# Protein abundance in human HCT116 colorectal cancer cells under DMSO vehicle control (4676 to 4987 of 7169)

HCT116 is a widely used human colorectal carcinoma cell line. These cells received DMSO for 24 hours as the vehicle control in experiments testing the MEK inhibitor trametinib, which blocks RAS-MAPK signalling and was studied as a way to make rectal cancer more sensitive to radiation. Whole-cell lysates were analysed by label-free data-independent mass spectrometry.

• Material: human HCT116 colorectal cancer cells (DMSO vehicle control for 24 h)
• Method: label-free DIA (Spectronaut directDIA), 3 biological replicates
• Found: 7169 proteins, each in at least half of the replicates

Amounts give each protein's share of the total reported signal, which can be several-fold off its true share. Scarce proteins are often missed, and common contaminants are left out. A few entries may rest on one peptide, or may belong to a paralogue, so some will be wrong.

rank	gene	protein name	share (ppm)	seen in
4676	WDR45B	WD repeat domain phosphoinositide-interacting protein 3	18	3/3
4677	ALKBH1	Nucleic acid dioxygenase ALKBH1	18	3/3
4678	WDR89	WD repeat-containing protein 89	18	3/3
4679	SLC1A1	Excitatory amino acid transporter 3	18	3/3
4680	POMGNT2	Protein O-linked-mannose beta-1,4-N-acetylglucosaminyltransferase 2	18	3/3
4681	GEMIN2	Gem-associated protein 2	17	3/3
4682	GOLGA4	Golgin subfamily A member 4	17	3/3
4683	GPALPP1	GPALPP motifs-containing protein 1	17	3/3
4684	SPAG1	Sperm-associated antigen 1	17	3/3
4685	SLC25A20	Mitochondrial carnitine/acylcarnitine carrier protein	17	3/3
4686	SMAD3	Mothers against decapentaplegic homolog 3	17	3/3
4687	MMP14	Matrix metalloproteinase-14	17	3/3
4688	PCCA	Propionyl-CoA carboxylase alpha chain, mitochondrial	17	3/3
4689	SLC25A40	Mitochondrial glutathione transporter SLC25A40	17	3/3
4690	EMC4	ER membrane protein complex subunit 4	17	3/3
4691	SMC6	Structural maintenance of chromosomes protein 6	17	3/3
4692	MAF1	Repressor of RNA polymerase III transcription MAF1 homolog	17	3/3
4693	MICA	MHC class I polypeptide-related sequence A	17	3/3
4694	PHF2	Lysine-specific demethylase PHF2	17	3/3
4695	CCNB2	G2/mitotic-specific cyclin-B2	17	3/3
4696	AKAP13	A-kinase anchor protein 13	17	3/3
4697	GSTO2	Glutathione S-transferase omega-2	17	3/3
4698	SESN2	Sestrin-2	17	3/3
4699	MAN1B1	Endoplasmic reticulum mannosyl-oligosaccharide 1,2-alpha-mannosidase	17	3/3
4700	KLC4	Kinesin light chain 4	17	3/3
4701	DUSP4	Dual specificity protein phosphatase 4	17	3/3
4702	NIPBL	Nipped-B-like protein	17	3/3
4703	KAT5	Histone acetyltransferase KAT5	17	3/3
4704	USP34	Ubiquitin carboxyl-terminal hydrolase 34	17	3/3
4705	ZBTB10	Zinc finger and BTB domain-containing protein 10	17	3/3
4706	OPA3	Optic atrophy 3 protein	17	3/3
4707	ITGB5	Integrin beta-5	17	3/3
4708	DCTN5	Dynactin subunit 5	17	3/3
4709	RABEPK	Rab9 effector protein with kelch motifs	17	3/3
4710	ZMYM3	Zinc finger MYM-type protein 3	17	3/3
4711	CRELD2	Protein disulfide isomerase CRELD2	17	3/3
4712	NKIRAS1	NF-kappa-B inhibitor-interacting Ras-like protein 1	17	3/3
4713	PRSS8	Prostasin	17	3/3
4714	WRN	Bifunctional 3'-5' exonuclease/ATP-dependent helicase WRN	17	3/3
4715	TRUB2	Pseudouridylate synthase TRUB2, mitochondrial	17	3/3
4716	RWDD1	RWD domain-containing protein 1	17	3/3
4717	PPP4R3B	Serine/threonine-protein phosphatase 4 regulatory subunit 3B	17	3/3
4718	UBE2V1	Ubiquitin-conjugating enzyme E2 variant 1	17	2/3
4719	UBXN6	UBX domain-containing protein 6	17	3/3
4720	ATP13A3	Polyamine-transporting ATPase 13A3	17	3/3
4721	DGCR8	Microprocessor complex subunit DGCR8	17	3/3
4722	STRBP	Spermatid perinuclear RNA-binding protein	17	3/3
4723	GLCE	D-glucuronyl C5-epimerase	17	3/3
4724	ELFN2	Protein phosphatase 1 regulatory subunit 29	17	3/3
4725	NDUFAF7	Protein arginine methyltransferase NDUFAF7, mitochondrial	17	3/3
4726	WWP2	NEDD4-like E3 ubiquitin-protein ligase WWP2	17	3/3
4727	MGAT1	Alpha-1,3-mannosyl-glycoprotein 2-beta-N-acetylglucosaminyltransferase	17	3/3
4728	TMEM68	DGAT1/2-independent enzyme synthesizing storage lipids	17	3/3
4729	PEX1	Peroxisomal ATPase PEX1	17	3/3
4730	MAN1A2	Mannosyl-oligosaccharide 1,2-alpha-mannosidase IB	17	3/3
4731	ATG4B	Cysteine protease ATG4B	17	3/3
4732	INCENP	Inner centromere protein	17	3/3
4733	ICMT	Protein-S-isoprenylcysteine O-methyltransferase	17	3/3
4734	EEF1AKMT4/EEF1AKMT4-ECE2	EEF1A lysine methyltransferase 4	17	3/3
4735	PHKG2	Phosphorylase b kinase gamma catalytic chain, liver/testis isoform	17	3/3
4736	GTF2E2	Transcription initiation factor IIE subunit beta	17	3/3
4737	PPP2R5A	Serine/threonine-protein phosphatase 2A 56 kDa regulatory subunit alpha isoform	17	3/3
4738	ISCU	Iron-sulfur cluster assembly enzyme ISCU	17	3/3
4739	L3MBTL2	Lethal(3)malignant brain tumor-like protein 2	17	3/3
4740	PIH1D1	PIH1 domain-containing protein 1	17	3/3
4741	BABAM2	BRISC and BRCA1-A complex member 2	17	3/3
4742	HMMR	Hyaluronan mediated motility receptor	17	3/3
4743	USP13	Ubiquitin carboxyl-terminal hydrolase 13	17	3/3
4744	SMDT1	Essential MCU regulator, mitochondrial	17	3/3
4745	SMG8	Nonsense-mediated mRNA decay factor SMG8	17	3/3
4746	MALSU1	Mitochondrial assembly of ribosomal large subunit protein 1	17	3/3
4747	SUPT20H	Transcription factor SPT20 homolog	17	3/3
4748	CLIC3	Chloride intracellular channel protein 3	17	3/3
4749	RHBDD2	Rhomboid domain-containing protein 2	17	3/3
4750	EIF2AK1	Eukaryotic translation initiation factor 2-alpha kinase 1	17	3/3
4751	CCDC127	Coiled-coil domain-containing protein 127	17	3/3
4752	NUDT16	U8 snoRNA-decapping enzyme	17	3/3
4753	ERC1	ELKS/Rab6-interacting/CAST family member 1	17	3/3
4754	TRMT6	tRNA (adenine(58)-N(1))-methyltransferase non-catalytic subunit TRM6	17	3/3
4755	MYO5C	Unconventional myosin-Vc	17	3/3
4756	CBX8	Chromobox protein homolog 8	17	3/3
4757	UACA	Uveal autoantigen with coiled-coil domains and ankyrin repeats	17	3/3
4758	HSCB	Iron-sulfur cluster co-chaperone protein HscB	17	3/3
4759	COL12A1	Collagen alpha-1(XII) chain	17	3/3
4760	FABP6	Gastrotropin	17	3/3
4761	SDF2L1	Stromal cell-derived factor 2-like protein 1	17	3/3
4762	WDFY1	WD repeat and FYVE domain-containing protein 1	17	3/3
4763	MED6	Mediator of RNA polymerase II transcription subunit 6	17	3/3
4764	LRRC41	Leucine-rich repeat-containing protein 41	17	3/3
4765	MED22	Mediator of RNA polymerase II transcription subunit 22	17	3/3
4766	DHRS7B	Dehydrogenase/reductase SDR family member 7B	17	3/3
4767	MBD2	Methyl-CpG-binding domain protein 2	17	3/3
4768	FAM241A	Uncharacterized protein FAM241A	17	3/3
4769	USE1	Vesicle transport protein USE1	17	3/3
4770	TRIM26	Tripartite motif-containing protein 26	17	3/3
4771	COA4	Cytochrome c oxidase assembly factor 4 homolog, mitochondrial	17	3/3
4772	FBXO11	F-box only protein 11	17	3/3
4773	SAFB2	Scaffold attachment factor B2	17	3/3
4774	ULK3	Serine/threonine-protein kinase ULK3	17	3/3
4775	TRAF2	TNF receptor-associated factor 2	17	3/3
4776	LDB1	LIM domain-binding protein 1	17	3/3
4777	AIRIM	AFG2-interacting ribosome maturation factor	17	3/3
4778	MBNL1	Muscleblind-like protein 1	17	3/3
4779	TMEM128	Transmembrane protein 128	17	3/3
4780	ZMYND8	MYND-type zinc finger-containing chromatin reader ZMYND8	17	3/3
4781	SLC20A1	Sodium-dependent phosphate transporter 1	17	3/3
4782	CABLES2	CDK5 and ABL1 enzyme substrate 2	17	3/3
4783	TENT4A	Terminal nucleotidyltransferase 4A	17	3/3
4784	GFM2	Ribosome-releasing factor 2, mitochondrial	17	3/3
4785	TMX4	Thioredoxin-related transmembrane protein 4	17	3/3
4786	GON7	EKC/KEOPS complex subunit GON7	17	3/3
4787	RLF	Zinc finger protein Rlf	17	3/3
4788	KDM8	Bifunctional peptidase and arginyl-hydroxylase JMJD5	17	2/3
4789	SLBP	Histone RNA hairpin-binding protein	17	3/3
4790	CKS2	Cyclin-dependent kinases regulatory subunit 2	17	3/3
4791	PDPK1	3-phosphoinositide-dependent protein kinase 1	17	3/3
4792	DMAP1	DNA methyltransferase 1-associated protein 1	16	3/3
4793	PPP6R2	Serine/threonine-protein phosphatase 6 regulatory subunit 2	16	3/3
4794	DIDO1	Death-inducer obliterator 1	16	3/3
4795	MAPKAPK3	MAP kinase-activated protein kinase 3	16	3/3
4796	CCDC93	Coiled-coil domain-containing protein 93	16	3/3
4797	ALG10/ALG10B	Dol-P-Glc:Glc(2)Man(9)GlcNAc(2)-PP-Dol alpha-1,2-glucosyltransferase	16	3/3
4798	RXRA	Retinoic acid receptor RXR-alpha	16	3/3
4799	JADE2	E3 ubiquitin-protein ligase Jade-2	16	3/3
4800	USP32	Ubiquitin carboxyl-terminal hydrolase 32	16	3/3
4801	C19orf47	Uncharacterized protein C19orf47	16	3/3
4802	DLGAP5	Disks large-associated protein 5	16	3/3
4803	NFXL1	NF-X1-type zinc finger protein NFXL1	16	3/3
4804	PCYOX1L	Prenylcysteine oxidase 1-like	16	3/3
4805	PABIR2	PABIR family member 2	16	3/3
4806	CRIP2	Cysteine-rich protein 2	16	3/3
4807	hCG_1984214	HCG1984214, isoform CRA_a	16	3/3
4808	PCIF1	mRNA (2'-O-methyladenosine-N(6)-)-methyltransferase	16	3/3
4809	ABCB6	ATP-binding cassette sub-family B member 6	16	3/3
4810	TOP3B	DNA topoisomerase 3-beta-1	16	3/3
4811	CUSTOS	Protein CUSTOS	16	3/3
4812	WDR45	WD repeat domain phosphoinositide-interacting protein 4	16	3/3
4813	NBN	Nibrin	16	3/3
4814	NFAT5	Nuclear factor of activated T-cells 5	16	3/3
4815	CLCN2	Chloride channel protein 2	16	3/3
4816	SKIC2	Superkiller complex protein 2	16	3/3
4817	PDZD8	PDZ domain-containing protein 8	16	3/3
4818	CHMP4C	Charged multivesicular body protein 4c	16	2/3
4819	TBC1D17	TBC1 domain family member 17	16	3/3
4820	TAOK2	Serine/threonine-protein kinase TAO2	16	3/3
4821	SLC25A19	Mitochondrial thiamine pyrophosphate carrier	16	3/3
4822	MUTYH	Adenine DNA glycosylase	16	3/3
4823	YIF1B	Protein YIF1B	16	3/3
4824	MMS22L	Protein MMS22-like	16	3/3
4825	PPP1R2	Protein phosphatase inhibitor 2	16	3/3
4826	LIPA	Lysosomal acid lipase/cholesteryl ester hydrolase	16	3/3
4827	MICAL1	[F-actin]-monooxygenase MICAL1	16	3/3
4828	MT-ATP8	ATP synthase F(0) complex subunit 8	16	3/3
4829	ZNF428	Zinc finger protein 428	16	3/3
4830	OSGEPL1	tRNA N6-adenosine threonylcarbamoyltransferase, mitochondrial	16	3/3
4831	DNAJB12	DnaJ homolog subfamily B member 12	16	3/3
4832	VPS50	Syndetin	16	3/3
4833	MTERF4	Transcription termination factor 4, mitochondrial	16	3/3
4834	ANAPC10	Anaphase-promoting complex subunit 10	16	3/3
4835	RNF10	E3 ubiquitin-protein ligase RNF10	16	3/3
4836	ADNP2	Activity-dependent neuroprotector homeobox protein 2	16	3/3
4837	MFF	Mitochondrial fission factor	16	3/3
4838	MMGT1	ER membrane protein complex subunit 5	16	3/3
4839	PHF6	PHD finger protein 6	16	3/3
4840	OSBPL6	Oxysterol-binding protein-related protein 6	16	3/3
4841	CYBRD1	Plasma membrane ascorbate-dependent reductase CYBRD1	16	3/3
4842	ARRB1	Beta-arrestin-1	16	3/3
4843	STK38	Serine/threonine-protein kinase 38	16	3/3
4844	TMEM161A	Transmembrane protein 161A	16	3/3
4845	DIRAS1	GTP-binding protein Di-Ras1	16	3/3
4846	KLHL18	Kelch-like protein 18	16	3/3
4847	SNX11	Sorting nexin-11	16	3/3
4848	SLC18B1	MFS-type transporter SLC18B1	16	3/3
4849	MELK	Maternal embryonic leucine zipper kinase	16	3/3
4850	GALNS	N-acetylgalactosamine-6-sulfatase	16	3/3
4851	ELMO2	Engulfment and cell motility protein 2	16	3/3
4852	TWNK	Twinkle mtDNA helicase	16	3/3
4853	GLTP	Glycolipid transfer protein	16	3/3
4854	MINDY3	Ubiquitin carboxyl-terminal hydrolase MINDY-3	16	3/3
4855	ZBTB21	Zinc finger and BTB domain-containing protein 21	16	3/3
4856	AP1G2	AP-1 complex subunit gamma-like 2	16	3/3
4857	PINX1	PIN2/TERF1-interacting telomerase inhibitor 1	16	3/3
4858	COQ9	Ubiquinone biosynthesis protein COQ9, mitochondrial	16	3/3
4859	MLYCD	Malonyl-CoA decarboxylase, mitochondrial	16	3/3
4860	NCAPH2	Condensin-2 complex subunit H2	16	3/3
4861	MED21	Mediator of RNA polymerase II transcription subunit 21	16	3/3
4862	ACY1	Aminoacylase-1	16	3/3
4863	NHERF2	Na(+)/H(+) exchange regulatory cofactor NHE-RF2	16	3/3
4864	ACAD8	Isobutyryl-CoA dehydrogenase, mitochondrial	16	3/3
4865	B4GALT7	Beta-1,4-galactosyltransferase 7	16	3/3
4866	BRD1	Bromodomain-containing protein 1	16	3/3
4867	ARMC6	Armadillo repeat-containing protein 6	16	3/3
4868	GNG5	Guanine nucleotide-binding protein G(I)/G(S)/G(O) subunit gamma-5	16	3/3
4869	CD81	CD81 antigen	16	3/3
4870	THOC7	THO complex subunit 7	16	3/3
4871	PALM	Paralemmin-1	16	3/3
4872	MST1R	Macrophage-stimulating protein receptor	16	3/3
4873	PRXL2C	Peroxiredoxin-like 2C	16	3/3
4874	FAM20B	Glycosaminoglycan xylosylkinase	16	3/3
4875	EMC10	ER membrane protein complex subunit 10	16	3/3
4876	MSMO1	Methylsterol monooxygenase 1	16	3/3
4877	LZTS2	Leucine zipper putative tumor suppressor 2	16	3/3
4878	MCRS1	Microspherule protein 1	16	3/3
4879	ZMIZ2	Zinc finger MIZ domain-containing protein 2	15	3/3
4880	PRUNE1	Exopolyphosphatase PRUNE1	15	3/3
4881	MIER1	Mesoderm induction early response protein 1	15	3/3
4882	JADE3	Protein Jade-3	15	3/3
4883	CRYBG1	Beta/gamma crystallin domain-containing protein 1	15	3/3
4884	PLSCR1	Phospholipid scramblase 1	15	3/3
4885	SYBU	Syntabulin	15	3/3
4886	XRCC3	DNA repair protein XRCC3	15	3/3
4887	RABGAP1	Rab GTPase-activating protein 1	15	3/3
4888	TOR3A	Torsin-3A	15	3/3
4889	MFSD10	Major facilitator superfamily domain-containing protein 10	15	3/3
4890	APPL2	DCC-interacting protein 13-beta	15	3/3
4891	TPD52L1	Tumor protein D53	15	3/3
4892	ZGPAT	Zinc finger CCCH-type with G patch domain-containing protein	15	3/3
4893	STARD10	START domain-containing protein 10	15	3/3
4894	AKTIP	AKT-interacting protein	15	3/3
4895	PARP12	Protein mono-ADP-ribosyltransferase PARP12	15	3/3
4896	ENPP4	Bis(5'-adenosyl)-triphosphatase ENPP4	15	3/3
4897	AGGF1	Angiogenic factor with G patch and FHA domains 1	15	3/3
4898	SEL1L3	Protein sel-1 homolog 3	15	3/3
4899	FHOD1	FH1/FH2 domain-containing protein 1	15	3/3
4900	PIP4K2B	Phosphatidylinositol 5-phosphate 4-kinase type-2 beta	15	3/3
4901	FNTB	Protein farnesyltransferase subunit beta	15	3/3
4902	SERAC1	Protein SERAC1	15	3/3
4903	DHX57	Putative ATP-dependent RNA helicase DHX57	15	3/3
4904	TMBIM1	Protein lifeguard 3	15	3/3
4905	CCNA2	Cyclin-A2	15	3/3
4906	TRABD	TraB domain-containing protein	15	3/3
4907	TCF12	Transcription factor 12	15	3/3
4908	PSMC3IP	Homologous-pairing protein 2 homolog	15	3/3
4909	CD276	CD276 antigen	15	3/3
4910	GTPBP2	GTP-binding protein 2	15	3/3
4911	MTMR6	Phosphatidylinositol-3,5-bisphosphate 3-phosphatase MTMR6	15	3/3
4912	DOCK9	Dedicator of cytokinesis protein 9	15	3/3
4913	NDFIP1	NEDD4 family-interacting protein 1	15	3/3
4914	DNAJC21	DnaJ homolog subfamily C member 21	15	3/3
4915	ARID2	AT-rich interactive domain-containing protein 2	15	3/3
4916	CERS5	Ceramide synthase 5	15	3/3
4917	MAP4K3	Mitogen-activated protein kinase kinase kinase kinase 3	15	3/3
4918	MANEA	Glycoprotein endo-alpha-1,2-mannosidase	15	3/3
4919	B3GNT2	N-acetyllactosaminide beta-1,3-N-acetylglucosaminyltransferase 2	15	3/3
4920	TBC1D10A	TBC1 domain family member 10A	15	3/3
4921	ZDHHC20	Palmitoyltransferase ZDHHC20	15	3/3
4922	ASPSCR1	Tether containing UBX domain for GLUT4	15	3/3
4923	FAM8A1	Protein FAM8A1	15	3/3
4924	RC3H1	Roquin-1	15	3/3
4925	PHKA2	Phosphorylase b kinase regulatory subunit alpha, liver isoform	15	3/3
4926	ZCCHC4	rRNA N(6)-adenosine-methyltransferase ZCCHC4	15	3/3
4927	POC5	Centrosomal protein POC5	15	3/3
4928	TMF1	TATA element modulatory factor	15	3/3
4929	UXS1	UDP-glucuronic acid decarboxylase 1	15	3/3
4930	TRAPPC13	Trafficking protein particle complex subunit 13	15	3/3
4931	NR2F6	Nuclear receptor subfamily 2 group F member 6	15	3/3
4932	SLC39A4	Zinc transporter ZIP4	15	3/3
4933	INTS15	Integrator complex subunit 15	15	3/3
4934	MLST8	Target of rapamycin complex subunit LST8	15	3/3
4935	IPO13	Importin-13	15	3/3
4936	TXLNA	Alpha-taxilin	15	3/3
4937	HAX1	HCLS1-associated protein X-1	15	3/3
4938	CWC15	Spliceosome-associated protein CWC15 homolog	15	3/3
4939	ARIH2	E3 ubiquitin-protein ligase ARIH2	15	3/3
4940	BCKDHA	2-oxoisovalerate dehydrogenase subunit alpha, mitochondrial	15	3/3
4941	TAF5	Transcription initiation factor TFIID subunit 5	15	3/3
4942	STXBP4	Syntaxin-binding protein 4	15	3/3
4943	PSMG4	Proteasome assembly chaperone 4	15	3/3
4944	TBC1D2	TBC1 domain family member 2A	15	3/3
4945	SLC25A16	Solute carrier family 25 member 16	15	3/3
4946	YIPF1	Protein YIPF1	15	3/3
4947	CHMP4A	Charged multivesicular body protein 4a	15	3/3
4948	MPRIP	Myosin phosphatase Rho-interacting protein	15	3/3
4949	EPDR1	Mammalian ependymin-related protein 1	15	3/3
4950	WASHC4	WASH complex subunit 4	15	3/3
4951	SPEN	Msx2-interacting protein	15	3/3
4952	CUX1	Homeobox protein cut-like 1	15	3/3
4953	HMCES	Abasic site processing protein HMCES	15	3/3
4954	RSBN1	Lysine-specific demethylase 9	15	3/3
4955	FANCA	Fanconi anemia group A protein	15	3/3
4956	MTR	Methionine synthase	15	3/3
4957	WIPI1	WD repeat domain phosphoinositide-interacting protein 1	15	3/3
4958	RBM7	RNA-binding protein 7	15	3/3
4959	CTCF	Transcriptional repressor CTCF	15	3/3
4960	PRKAG2	5'-AMP-activated protein kinase subunit gamma-2	15	3/3
4961	CDK11A	Cyclin-dependent kinase 11A	15	3/3
4962	CLN6	Ceroid-lipofuscinosis neuronal protein 6	15	3/3
4963	TBC1D23	TBC1 domain family member 23	15	3/3
4964	SELENOO	Protein adenylyltransferase SelO, mitochondrial	15	3/3
4965	TP53I11	Tumor protein p53-inducible protein 11	15	3/3
4966	CGNL1	Cingulin-like protein 1	15	3/3
4967	MAP3K7	Mitogen-activated protein kinase kinase kinase 7	15	3/3
4968	MIOS	GATOR2 complex protein MIOS	15	3/3
4969	IQGAP3	Ras GTPase-activating-like protein IQGAP3	15	3/3
4970	OTUD4	OTU domain-containing protein 4	15	3/3
4971	NEDD1	Protein NEDD1	15	3/3
4972	B4GALT1	Beta-1,4-galactosyltransferase 1	15	3/3
4973	R3HCC1	R3H and coiled-coil domain-containing protein 1	15	3/3
4974	GFPT2	Glutamine--fructose-6-phosphate aminotransferase [isomerizing] 2	15	3/3
4975	UBE2J1	Ubiquitin-conjugating enzyme E2 J1	15	3/3
4976	HDAC6	Protein deacetylase HDAC6	15	3/3
4977	SKA2	Spindle and kinetochore-associated protein 2	15	3/3
4978	WLS	Protein wntless homolog	15	3/3
4979	SIL1	Nucleotide exchange factor SIL1	15	3/3
4980	PEX19	Peroxisomal biogenesis factor 19	15	3/3
4981	NRDE2	Nuclear exosome regulator NRDE2	15	3/3
4982	CGN	Cingulin	15	3/3
4983	SLC12A4	Solute carrier family 12 member 4	15	3/3
4984	H0YIV9	Glutamyl-tRNA(Gln) amidotransferase subunit C, mitochondrial	15	3/3
4985	DMAC2L	ATP synthase subunit s, mitochondrial	15	3/3
4986	MAP4K2	Mitogen-activated protein kinase kinase kinase kinase 2	15	3/3
4987	RTF2	Replication termination factor 2	15	3/3